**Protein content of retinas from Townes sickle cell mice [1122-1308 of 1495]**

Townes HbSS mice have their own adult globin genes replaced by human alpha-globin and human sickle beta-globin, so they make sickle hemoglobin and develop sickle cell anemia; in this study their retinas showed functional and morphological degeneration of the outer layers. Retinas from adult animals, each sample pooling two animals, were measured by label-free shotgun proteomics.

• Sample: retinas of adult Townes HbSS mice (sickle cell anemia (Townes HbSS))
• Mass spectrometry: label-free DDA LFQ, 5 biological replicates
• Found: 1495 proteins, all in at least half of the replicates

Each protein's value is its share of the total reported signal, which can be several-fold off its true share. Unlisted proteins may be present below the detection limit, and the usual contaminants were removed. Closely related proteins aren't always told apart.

| symbol | protein id | protein | share (ppm) | seen in |
| --- | --- | --- | --- | --- |
| Tmod2 | Q9JKK7 | Tropomodulin-2 | 15 | 5/5 |
| Hadhb | Q99JY0 | Trifunctional enzyme subunit beta, mitochondrial | 15 | 4/5 |
| Ahnak | E9Q616 | AHNAK nucleoprotein | 15 | 5/5 |
| Sec31a | Q3UPL0 | Protein transport protein Sec31A | 15 | 5/5 |
| Rcn2 | Q8BP92 | Reticulocalbin-2 | 15 | 5/5 |
| Kpna3 | O35344 | Importin subunit alpha-4 | 15 | 4/5 |
| Qki | Q9QYS9 | KH domain-containing RNA-binding protein QKI | 15 | 5/5 |
| Rpl23 | P62830 | Large ribosomal subunit protein uL14 | 15 | 4/5 |
| Nfu1 | Q9QZ23 | NFU1 iron-sulfur cluster scaffold homolog, mitochondrial | 15 | 5/5 |
| Gtpbp1 | O08582 | GTP-binding protein 1 | 15 | 4/5 |
| Sgtb | Q8VD33 | Small glutamine-rich tetratricopeptide repeat-containing protein beta | 15 | 5/5 |
| Rps9 | Q6ZWN5 | Small ribosomal subunit protein uS4 | 15 | 5/5 |
| Isoc2a | P85094 | Isochorismatase domain-containing protein 2A | 15 | 4/5 |
| Polr2e | Q80UW8 | DNA-directed RNA polymerases I, II, and III subunit RPABC1 | 14 | 5/5 |
| Mapre1 | Q61166 | Microtubule-associated protein RP/EB family member 1 | 14 | 5/5 |
| Ezr | P26040 | Ezrin | 14 | 4/5 |
| Rhob | P62746 | Rho-related GTP-binding protein RhoB | 14 | 4/5 |
| Prkar1a | Q9DBC7 | cAMP-dependent protein kinase type I-alpha regulatory subunit | 14 | 5/5 |
| Cd47 | Q61735 | Leukocyte surface antigen CD47 | 14 | 4/5 |
| Tnpo1 | Q8BFY9 | Transportin-1 | 14 | 5/5 |
| Gbe1 | Q9D6Y9 | 1,4-alpha-glucan-branching enzyme | 14 | 5/5 |
| Nudt5 | Q9JKX6 | ADP-sugar pyrophosphatase | 14 | 5/5 |
| Akr1e2 | Q9DCT1 | 1,5-anhydro-D-fructose reductase | 14 | 4/5 |
| Ppp1r1a | Q9ERT9 | Protein phosphatase 1 regulatory subunit 1A | 14 | 5/5 |
| Ap3b2 | Q9JME5 | AP-3 complex subunit beta-2 | 14 | 5/5 |
| Cmpk2 | Q3U5Q7 | UMP-CMP kinase 2, mitochondrial | 14 | 3/5 |
| Uggt1 | Q6P5E4 | UDP-glucose:glycoprotein glucosyltransferase 1 | 14 | 5/5 |
| Hnrnpll | Q921F4 | Heterogeneous nuclear ribonucleoprotein L-like | 14 | 4/5 |
| Get3 | O54984 | ATPase GET3 | 14 | 5/5 |
| Ppm1h | Q3UYC0 | Protein phosphatase 1H | 14 | 5/5 |
| Rnmt | Q9D0L8 | mRNA cap guanine-N(7) methyltransferase | 14 | 4/5 |
| Vma22 | Q8VE99 | Vacuolar ATPase assembly protein VMA22 | 14 | 5/5 |
| Mgll | O35678 | Monoglyceride lipase | 14 | 4/5 |
| Pals2 | Q9JLB0 | Protein PALS2 | 14 | 5/5 |
| Fah | P35505 | Fumarylacetoacetase | 14 | 4/5 |
| Ap2a1 | P17426 | AP-2 complex subunit alpha-1 | 14 | 5/5 |
| Gnat2 | P50149 | Guanine nucleotide-binding protein G(t) subunit alpha-2 | 14 | 5/5 |
| Dbn1 | Q9QXS6 | Drebrin | 14 | 5/5 |
| Pzp | Q61838 | Pregnancy zone protein | 14 | 5/5 |
| Atxn2l | Q7TQH0 | Ataxin-2-like protein | 14 | 3/5 |
| Pdlim3 | O70209 | PDZ and LIM domain protein 3 | 14 | 4/5 |
| Prkar2b | P31324 | cAMP-dependent protein kinase type II-beta regulatory subunit | 13 | 5/5 |
| Mdp1 | Q9D967 | Magnesium-dependent phosphatase 1 | 13 | 5/5 |
| Pgrmc2 | Q80UU9 | Membrane-associated progesterone receptor component 2 | 13 | 5/5 |
| Cend1 | Q9JKC6 | Cell cycle exit and neuronal differentiation protein 1 | 13 | 3/5 |
| Arfgap1 | Q9EPJ9 | ADP-ribosylation factor GTPase-activating protein 1 | 13 | 4/5 |
| Rps23 | P62267 | Small ribosomal subunit protein uS12 | 13 | 5/5 |
| Ahcyl1 | Q80SW1 | S-adenosylhomocysteine hydrolase-like protein 1 | 13 | 5/5 |
| Igsf21 | Q7TNR6 | Immunoglobulin superfamily member 21 | 13 | 4/5 |
| Isca2 | Q9DCB8 | Iron-sulfur cluster assembly 2 homolog, mitochondrial | 13 | 4/5 |
| QNG1 | G3X8U3 | Queuosine 5'-phosphate N-glycosylase/hydrolase | 13 | 5/5 |
| Hnrnpul1 | Q8VDM6 | Heterogeneous nuclear ribonucleoprotein U-like protein 1 | 13 | 5/5 |
| Anxa3 | O35639 | Annexin A3 | 13 | 5/5 |
| Rpl30 | P62889 | Large ribosomal subunit protein eL30 | 13 | 5/5 |
| Tomm22 | Q9CPQ3 | Mitochondrial import receptor subunit TOM22 homolog | 13 | 5/5 |
| Gstm5 | P48774 | Glutathione S-transferase Mu 5 | 13 | 4/5 |
| Acat2 | Q8CAY6 | Acetyl-CoA acetyltransferase, cytosolic | 13 | 5/5 |
| Fam177a1 | Q8BR63 | Protein FAM177A1 | 13 | 5/5 |
| Pfkm | P47857 | ATP-dependent 6-phosphofructokinase, muscle type | 13 | 5/5 |
| Idh2 | P54071 | Isocitrate dehydrogenase [NADP], mitochondrial | 13 | 5/5 |
| Acadl | P51174 | Long-chain specific acyl-CoA dehydrogenase, mitochondrial | 13 | 4/5 |
| Cycs | P62897 | Cytochrome c, somatic | 13 | 5/5 |
| Arf5 | P84084 | ADP-ribosylation factor 5 | 13 | 5/5 |
| Nans | Q99J77 | N-acetylneuraminate-9-phosphate synthase | 12 | 4/5 |
| Epb41 | P48193 | Protein 4.1 | 12 | 5/5 |
| Dctn5 | Q9QZB9 | Dynactin subunit 5 | 12 | 4/5 |
| Eif3h | Q91WK2 | Eukaryotic translation initiation factor 3 subunit H | 12 | 5/5 |
| Mtpn | P62774 | Myotrophin | 12 | 4/5 |
| Ube2o | Q6ZPJ3 | (E3-independent) E2 ubiquitin-conjugating enzyme UBE2O | 12 | 5/5 |
| Dnajc6 | Q80TZ3 | Auxilin | 12 | 5/5 |
| Wdr5 | P61965 | WD repeat-containing protein 5 | 12 | 5/5 |
| Eif4g3 | Q80XI3 | Eukaryotic translation initiation factor 4 gamma 3 | 12 | 5/5 |
| Nebl | Q9DC07 | LIM zinc-binding domain-containing Nebulette | 12 | 3/5 |
| Psme3 | P61290 | Proteasome activator complex subunit 3 | 12 | 3/5 |
| Crx | O54751 | Cone-rod homeobox protein | 12 | 5/5 |
| Pdhx | Q8BKZ9 | Pyruvate dehydrogenase protein X component, mitochondrial | 12 | 5/5 |
| Ciapin1 | Q8WTY4 | Anamorsin | 12 | 4/5 |
| Nlgn2/Nlgn1 | Q69ZK9 | Neuroligin-2 | 12 | 5/5 |
| Nudc | O35685 | Nuclear migration protein nudC | 11 | 5/5 |
| Tfrc | Q62351 | Transferrin receptor protein 1 | 11 | 5/5 |
| Pitpnb | P53811 | Phosphatidylinositol transfer protein beta isoform | 11 | 3/5 |
| Mlec | Q6ZQI3 | Malectin | 11 | 4/5 |
| Serpinb6 | Q60854 | Serpin B6 | 11 | 5/5 |
| Map1s | Q8C052 | Microtubule-associated protein 1S | 11 | 5/5 |
| Epm2aip1 | Q8VEH5 | EPM2A-interacting protein 1 | 11 | 5/5 |
| Eprs1 | Q8CGC7 | Bifunctional glutamate/proline--tRNA ligase | 11 | 4/5 |
| Lrp1 | Q91ZX7 | Prolow-density lipoprotein receptor-related protein 1 | 11 | 5/5 |
| Sarm1 | Q6PDS3 | NAD(+) hydrolase SARM1 | 11 | 4/5 |
| Polr2m | A0A3B2WBC6 | Polymerase (RNA) II (DNA directed) polypeptide M | 11 | 3/5 |
| Rimoc1 | Q8BR90 | RAB7A-interacting MON1-CCZ1 complex subunit 1 | 11 | 5/5 |
| Nova2 | A0A1W2P872 | RNA-binding protein Nova-2 | 11 | 4/5 |
| Ss18 | Q62280 | Protein SSXT | 11 | 4/5 |
| Clasp2 | Q8BRT1 | CLIP-associating protein 2 | 11 | 5/5 |
| Sap18b | E9Q317 | Histone deacetylase complex subunit SAP18 | 11 | 5/5 |
| Syap1 | Q9D5V6 | Synapse-associated protein 1 | 11 | 3/5 |
| Oga | Q9EQQ9 | Protein O-GlcNAcase | 11 | 5/5 |
| Dlst | Q9D2G2 | Dihydrolipoyllysine-residue succinyltransferase component of 2-oxoglutarate dehydrogenase complex, mitochondrial | 11 | 3/5 |
| Abat | P61922 | 4-aminobutyrate aminotransferase, mitochondrial | 11 | 3/5 |
| Inpp1 | P49442 | Inositol polyphosphate 1-phosphatase | 11 | 3/5 |
| Scrn2 | Q8VCA8 | Secernin-2 | 11 | 5/5 |
| Vars1 | Q9Z1Q9 | Valine--tRNA ligase | 11 | 5/5 |
| Rpa3 | Q9CQ71 | Replication protein A 14 kDa subunit | 11 | 5/5 |
| Snx2 | Q9CWK8 | Sorting nexin-2 | 11 | 3/5 |
| Nrxn3 | Q6P9K9 | Neurexin-3 | 11 | 5/5 |
| Agrn | A2ASQ1 | Agrin | 11 | 4/5 |
| Ola1 | Q9CZ30 | Obg-like ATPase 1 | 10 | 4/5 |
| Casz1 | Q9CWL2 | Zinc finger protein castor homolog 1 | 10 | 4/5 |
| Ampd2 | Q9DBT5 | AMP deaminase 2 | 10 | 5/5 |
| Ctnnd2 | O35927 | Catenin delta-2 | 10 | 3/5 |
| Rpl21 | O09167 | Large ribosomal subunit protein eL21 | 10 | 4/5 |
| Jpt1 | P97825 | Jupiter microtubule associated homolog 1 | 10 | 4/5 |
| Hk2 | O08528 | Hexokinase-2 | 10 | 4/5 |
| Apoa4 | P06728 | Apolipoprotein A-IV | 10 | 4/5 |
| Snw1 | Q9CSN1 | SNW domain-containing protein 1 | 10 | 3/5 |
| Farp1 | F8VPU2 | FERM, ARHGEF and pleckstrin domain-containing protein 1 | 10 | 5/5 |
| Naxd | Q9CZ42 | ATP-dependent (S)-NAD(P)H-hydrate dehydratase | 10 | 5/5 |
| Adprs | Q8CG72 | ADP-ribosylhydrolase ARH3 | 10 | 4/5 |
| Psmc5 | P62196 | 26S proteasome regulatory subunit 8 | 10 | 3/5 |
| Fyco1 | Q8VDC1 | FYVE and coiled-coil domain-containing protein 1 | 9.9 | 4/5 |
| Tgm2 | P21981 | Protein-glutamine gamma-glutamyltransferase 2 | 9.8 | 5/5 |
| Anxa4 | P97429 | Annexin A4 | 9.8 | 4/5 |
| Rplp0 | P14869 | Large ribosomal subunit protein uL10 | 9.7 | 5/5 |
| Gpx4 | O70325 | Phospholipid hydroperoxide glutathione peroxidase GPX4 | 9.6 | 5/5 |
| Cartpt | P56388 | Cocaine- and amphetamine-regulated transcript protein | 9.6 | 3/5 |
| Arr3 | Q9EQP6 | Arrestin-C | 9.6 | 4/5 |
| D2hgdh | Q8CIM3 | D-2-hydroxyglutarate dehydrogenase, mitochondrial | 9.6 | 5/5 |
| Abi2 | P62484 | Abl interactor 2 | 9.6 | 5/5 |
| Acaa1a/Acaa1b | Q921H8 | 3-ketoacyl-CoA thiolase A, peroxisomal | 9.5 | 5/5 |
| Srrt | Q99MR6 | Serrate RNA effector molecule homolog | 9.5 | 3/5 |
| Klhl36 | Q8R124 | Kelch-like protein 36 | 9.5 | 3/5 |
| Rpl29 | P47915 | Large ribosomal subunit protein eL29 | 9.5 | 5/5 |
| Snx6 | Q6P8X1 | Sorting nexin-6 | 9.5 | 5/5 |
| Ankrd33b | Q3U0L2 | Ankyrin repeat domain-containing protein 33B | 9.5 | 4/5 |
| Git1 | Q68FF6 | ARF GTPase-activating protein GIT1 | 9.5 | 4/5 |
| Kif5b | Q61768 | Kinesin-1 heavy chain | 9.4 | 5/5 |
| Eea1 | Q8BL66 | Early endosome antigen 1 | 9.4 | 3/5 |
| Pgm2 | Q7TSV4 | Phosphopentomutase | 9.4 | 5/5 |
| Adnp | Q9Z103 | Activity-dependent neuroprotector homeobox protein | 9.4 | 5/5 |
| Txnrd1 | Q9JMH6 | Thioredoxin reductase 1, cytoplasmic | 9.4 | 5/5 |
| Ogdhl | B2RXT3 | 2-oxoglutarate dehydrogenase-like, mitochondrial | 9.4 | 5/5 |
| Qars1 | Q8BML9 | Glutamine--tRNA ligase | 9.3 | 5/5 |
| Eif6 | O55135 | Eukaryotic translation initiation factor 6 | 9.3 | 5/5 |
| Stx7 | O70439 | Syntaxin-7 | 9.3 | 4/5 |
| Hadh | Q61425 | Hydroxyacyl-coenzyme A dehydrogenase, mitochondrial | 9.2 | 4/5 |
| Asrgl1 | Q8C0M9 | Isoaspartyl peptidase/L-asparaginase | 9.2 | 3/5 |
| Smarcc2 | Q6PDG5 | SWI/SNF complex subunit SMARCC2 | 9.2 | 5/5 |
| Ephb2 | P54763 | Ephrin type-B receptor 2 | 9.2 | 5/5 |
| Uba3 | Q8C878 | NEDD8-activating enzyme E1 catalytic subunit | 9.2 | 3/5 |
| Snrpc | Q62241 | U1 small nuclear ribonucleoprotein C | 9.1 | 4/5 |
| Wtap | Q9ER69 | Pre-mRNA-splicing regulator WTAP | 9.1 | 5/5 |
| Ndufb5 | Q9CQH3 | NADH dehydrogenase [ubiquinone] 1 beta subcomplex subunit 5, mitochondrial | 9.1 | 3/5 |
| Tiprl | Q8BH58 | TIP41-like protein | 9.1 | 4/5 |
| Gps1 | Q99LD4 | COP9 signalosome complex subunit 1 | 9 | 4/5 |
| Rps3 | P62908 | Small ribosomal subunit protein uS3 | 9 | 4/5 |
| Cyp2d22 | Q9JKY7 | Cytochrome P450 | 8.9 | 5/5 |
| Kdm3b | Q6ZPY7 | Lysine-specific demethylase 3B | 8.9 | 3/5 |
| Luc7l | Q9CYI4 | Putative RNA-binding protein Luc7-like 1 | 8.8 | 5/5 |
| Idh3g | P70404 | Isocitrate dehydrogenase [NAD] subunit gamma 1, mitochondrial | 8.8 | 4/5 |
| Cap2 | Q9CYT6 | Adenylyl cyclase-associated protein 2 | 8.8 | 5/5 |
| Opa1 | P58281 | Dynamin-like GTPase OPA1, mitochondrial | 8.7 | 5/5 |
| Ddx6 | P54823 | Probable ATP-dependent RNA helicase DDX6 | 8.7 | 5/5 |
| Mpi | Q924M7 | Mannose-6-phosphate isomerase | 8.7 | 4/5 |
| Ckap4 | Q8BMK4 | Cytoskeleton-associated protein 4 | 8.7 | 4/5 |
| Xpo5 | Q924C1 | Exportin-5 | 8.7 | 3/5 |
| Cars1 | Q9ER72 | Cysteine--tRNA ligase, cytoplasmic | 8.6 | 3/5 |
| Ak2 | Q9WTP6 | Adenylate kinase 2, mitochondrial | 8.6 | 3/5 |
| Mb | P04247 | Myoglobin | 8.5 | 3/5 |
| Racgap1 | Q9WVM1 | Rac GTPase-activating protein 1 | 8.5 | 4/5 |
| Lancl2 | Q9JJK2 | LanC-like protein 2 | 8.4 | 4/5 |
| Ermn | Q5EBJ4 | Ermin | 8.4 | 4/5 |
| Anxa7 | Q07076 | Annexin A7 | 8.4 | 5/5 |
| Ppp1ca | P62137 | Serine/threonine-protein phosphatase PP1-alpha catalytic subunit | 8.4 | 3/5 |
| Prpsap1 | Q9D0M1 | Phosphoribosyl pyrophosphate synthase-associated protein 1 | 8.4 | 4/5 |
| Aqp1 | Q02013 | Aquaporin-1 | 8.3 | 3/5 |
| Ehd4 | Q9EQP2 | EH domain-containing protein 4 | 8.3 | 5/5 |
| Pde6c | Q91ZQ1 | Cone cGMP-specific 3',5'-cyclic phosphodiesterase subunit alpha' | 8.3 | 3/5 |
| Ablim2 | Q8BL65 | Actin-binding LIM protein 2 | 8.2 | 5/5 |
| Usp4/Usp11/Usp15 | P35123 | Ubiquitin carboxyl-terminal hydrolase 4 | 8.1 | 3/5 |
| Eif4g2 | Q62448 | Eukaryotic translation initiation factor 4 gamma 2 | 8.1 | 4/5 |
| Gsn | P13020 | Gelsolin | 8.1 | 3/5 |
| Rogdi | Q3TDK6 | Protein rogdi homolog | 8.1 | 5/5 |
| Pclo | Q9QYX7 | Protein piccolo | 8.1 | 3/5 |
| Kctd12 | Q6WVG3 | BTB/POZ domain-containing protein KCTD12 | 8.1 | 5/5 |
| Mettl26 | Q9DCS2 | Methyltransferase-like 26 | 8.1 | 3/5 |
| Higd1a | Q9JLR9 | HIG1 domain family member 1A, mitochondrial | 8 | 3/5 |
| Scgn | Q91WD9 | Secretagogin | 8 | 5/5 |
| Dhx15 | O35286 | ATP-dependent RNA helicase DHX15 | 8 | 3/5 |